Daphnia magna APZ42_026382 (Kynurenine--oxoglutarate transaminase 3)

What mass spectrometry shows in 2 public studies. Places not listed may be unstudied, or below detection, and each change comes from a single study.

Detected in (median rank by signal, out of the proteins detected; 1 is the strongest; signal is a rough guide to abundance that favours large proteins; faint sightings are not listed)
* gut [rank 680 of 5000 (1 study)]
* whole body [rank 780 of 4400 (1 study)]
* whole organism [rank 780 of 2300 (1 study)]